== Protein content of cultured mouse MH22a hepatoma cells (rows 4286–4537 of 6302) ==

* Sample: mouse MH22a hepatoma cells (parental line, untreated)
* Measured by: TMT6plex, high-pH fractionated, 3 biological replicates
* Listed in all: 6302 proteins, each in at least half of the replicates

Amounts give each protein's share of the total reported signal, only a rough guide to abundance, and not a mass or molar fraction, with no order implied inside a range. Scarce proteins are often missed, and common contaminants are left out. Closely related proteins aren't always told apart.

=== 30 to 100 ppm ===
* 1110004F10Rik [A0A0U1RPJ7]
* 2310057M21Rik [A0A140LJB8]
* Aaas [P58742]
* Aamdc [D3YZD8]
* Abhd10 [Q6PE15]
* Abl1 [P00520]
* Abl2 [F8VQH0]
* Abraxas1 [Q8BPZ8]
* Adh7 [Q64437]
* Adpgk [A0A0R4J064]
* Ahi1 [E9QP54]
* Anapc10 [Q8K2H6]
* Arhgap18 [Q8K0Q5]
* Arhgef10l [A2AWP6]
* Arpc3 [Q9JM76]
* Atg13 [Q91YI1]
* Atp5o [F7D3P8]
* Bckdhb [Q6P3A8]
* Bet1 [O35623]
* Bicd2 [D3Z390]
* Bola2 [Q8BGS2]
* Brf1 [G3X8S2]
* Ca9 [Q8VHB5]
* Camk1d [Q8BW96]
* Casp8ap2 [Q9WUF3]
* Casp9 [Q8C3Q9]
* Ccdc51 [Q3URS9]
* Cdipt [A0A0U1RP13]
* Cdk16 [Q04735]
* Cenpo [Q8K015]
* Cep152 [A2AUM9]
* Cetn2 [Q9R1K9]
* Cetn3 [O35648]
* Chmp1b1 [Q99LU0]
* Chmp6 [B1AZ39]
* Chn2 [Q3V2R3]
* Chtop [E9PW20]
* Ciao3 [Q7TMW6]
* Cmc2 [Q8K199]
* Cnnm4 [Q69ZF7]
* Cnp [P16330]
* Cnpy2 [Q9QXT0]
* Cntnap1 [O54991]
* Cntrl [A2AL36]
* Coasy [Q9DBL7]
* Cog2 [Q921L5]
* Commd7 [Q56A13]
* Cox7a2 [P48771]
* Csnk1d [Q9DC28]
* Cstf2 [Q8BIQ5]
* Cwf19l2 [Q8BG79]
* Dap [A0A087WR57]
* Depdc7 [Q91WS7]
* Desi2 [E0CYV4]
* Dglucy [E9QMK9]
* Diablo [Q9JIQ3]
* Dmac1 [Q9CQ00]
* Dnajc5 [A2AUE1]
* Dym [Q8CHY3]
* Eif1 [P48024]
* Eif2ak4 [A2AUM0]
* Emc3 [Q99KI3]
* Endod1 [Q8C522]
* Engase [Q8BX80]
* Ep300 [B2RWS6]
* Ercc2 [E9Q6K1]
* Ercc4 [D6RHP2]
* Esx1 [A2AG22]
* Exosc5 [Q9CRA8]
* Ext1 [P97464]
* Faap100 [A2ACJ2]
* Fam60a [A0A0N4SW48]
* Fam76a [Q922G2]
* Fem1b [Q9Z2G0]
* Ferry3 [Q91YN0]
* Fig4 [Q91WF7]
* Fis1 [G3X9U9]
* Frk [Q922K9]
* Gatd3 [Q9D172]
* Gbp2 [Q9Z0E6]
* Gcat [O88986]
* Gfod1 [Q3UHD2]
* Ggh [Q9Z0L8]
* Glyr1 [D3YYT1]
* Gm15800 [E9Q2E4]
* Gm16286 [Q9CQX6]
* Gmeb1 [Q9JL60]
* Gmpr [Q9DCZ1]
* Gne [Q3TCI8]
* Gnl3l [Q6PGG6]
* Gnpda2 [Q9CRC9]
* Golt1b [Q9CR60]
* Gpx8 [Q9D7B7]
* Gripap1 [A2AEW8]
* Hacl1 [D3YZ54]
* Hcfc2 [Q9D968]
* Hexim1 [Q8R409]
* Ibtk [Q6ZPR6]
* Iffo2 [Q8R2V2]
* Ift140 [E9PY46]
* Ing2 [Q9ESK4]
* Jund [P15066]
* Kmt2d [A0A0A0MQ73]
* Lars2 [Q8VDC0]
* Lcp1 [Q61233]
* Lgals8 [A8DIL0]
* Lipt1 [D3Z093]
* Loxl2 [P58022]
* Lrrcc1 [E9QNC6]
* Maff [O54791]
* Mafg [O54790]
* Map2k7 [Q8CE90]
* Mapre3 [Q2UZW7]
* Mfn2 [Q80U63]
* Mien1 [Q9CQ86]
* Mogs [Q80UM7]
* Mrpl18 [Q9CQL5]
* Mrpl41 [Q9CQN7]
* Mrpl46 [Q9EQI8]
* Mrps10 [E9QJS0]
* Myh14 [K3W4R2]
* Naa20 [P61600]
* Nagpa [Q8BJ48]
* Napepld [Q8BH82]
* Naxe [Q8K4Z3]
* Ndufb4 [Q9CQC7]
* Nedd9 [A0A0R4J212]
* Nfat5 [Q9WV30]
* Nfyc [A2A763]
* Nkap [Q9D0F4]
* Nos1ap [E9PYK5]
* Nqo2 [Q9JI75]
* Nrm [Q8VC65]
* Nt5c [A2A9X5]
* Nudt17 [Q9CWD3]
* Nudt6 [A0A0R4J176]
* Nusap1 [Q9ERH4]
* Orc4 [O88708]
* Osbpl1a [Q91XL9]
* Pacs2 [E9Q7E9]
* Papd5 [E9QJT6]
* Parl [D6RJ50]
* Parvb [Q3UGT9]
* Pde2a [Q922S4]
* Pdp2 [Q504M2]
* Pex10 [B1AUE5]
* Pgs1 [B9EKS7]
* Phyh [O35386]
* Pld1 [D6RH77]
* Plekha1 [Q8BUL6]
* Pnkd [Q69ZP3]
* Polr2d [Q9D7M8]
* Polr2g [P62488]
* Polr3d [Q91WD1]
* Ppp1r37 [Q8BKR5]
* Ppt1 [O88531]
* Pten [O08586]
* Ptpn13 [G5E8B1]
* Ptpra [P18052]
* Rab21 [P35282]
* Rab3d [P35276]
* Rai1 [Q61818]
* Rapgef1 [Q3UGX8]
* Rbbp9 [A2AN96]
* Rbck1 [Q9WUB0]
* Rbp1 [Q00915]
* Rcn3 [Q8BH97]
* Rer1 [Q9CQU3]
* Rhot1 [Q8BG51]
* Rhot2 [Q8JZN7]
* Rhox2d [W4VSN9]
* Rhpn2 [Q8BWR8]
* Rimoc1 [Q8BR90]
* Rpl22l1 [Q9D7S7]
* Rpp30 [O88796]
* Rrp7a [Q9D1C9]
* Rspry1 [Q8BVR6]
* Rtn3 [Q9ES97]
* Rubcn [D3Z7B1]
* Sap30 [O88574]
* Sass6 [Q80UK7]
* Scaf4 [Q7TSH6]
* Senp6 [F6Z9A1]
* Sephs1 [Q8BH69]
* Septin5 [Q9Z2Q6]
* Serpinb6d [Q3UWK8]
* Ska1 [Q9CPV1]
* Slc25a11 [Q5SX53]
* Slc6a6 [O35316]
* Snrpd1 [P62315]
* Snx19 [Q6P4T1]
* Snx9 [Q91VH2]
* Spag5 [Q7TME2]
* Spast [Q9QYY8]
* Srf [Q9JM73]
* Srp9 [P49962]
* Stambp [Q9CQ26]
* Steap3 [A0A0R4J1G9]
* Synm [Q70IV5]
* Taf4 [E9QAP7]
* Taf5 [F8VPY2]
* Tbc1d20 [Q0P648]
* Tbc1d31 [Q6NXY1]
* Tex264 [E9Q137]
* Thnsl1 [Q149D1]
* Tk1 [P04184]
* Tle3 [E0CXS2]
* Tmem126a [Q9D8Y1]
* Tmem33 [A0A0R4J1Z3]
* Tmx4 [Q0P5W2]
* Tns2 [Q8CGB6]
* Tomm5 [B1AXP6]
* Tpp1 [O89023]
* Traf2 [P39429]
* Tram2 [Q924Z5]
* Trappc14 [Q3UTZ3]
* Tsen34 [A0A0U1RPF7]
* Ttc28 [A0A0A0MQN9]
* Ttl [P38585]
* Tvp23b [Q9D8T4]
* Tyw5 [A2RSX7]
* U2af1 [Q14C24]
* Ubap1 [Q8BH48]
* Ube2e3 [B2FDH0]
* Ube2i [G3UYP0]
* Ube2j1 [F6SPK0]
* Ube2v2 [Q9D2M8]
* Ubqln1 [Q8R317]
* Uck2 [Q543C2]
* Ufsp2 [Q99K23]
* Uqcc1 [A6PWX7]
* Vps13d [B1ART1]
* Vps28 [Q9D1C8]
* Vps37a [Q8CHS8]
* Vps8 [D3YUP0]
* Wbp4 [Q61048]
* Wdr6 [Q99ME2]
* Wdr83 [D6RGR4]
* Wwp2 [I3RSH5]
* Ybx3 [Q9JKB3]
* Yeats2 [Q3TUF7]
* Yipf6 [B1AV66]
* Ypel5 [P62700]
* Zbed5 [B2RPU8]
* Zcchc17 [Q9ESX4]
* Zdhhc5 [Q8VDZ4]
* Zfhx3 [E9QMD3]
* Zfpl1 [E0CXM9]
* Zmym3 [B1AXS5]
* Znf219 [Q6IQX8]
* Znf48 [Q3US17]
* Znf598 [Q80YR4]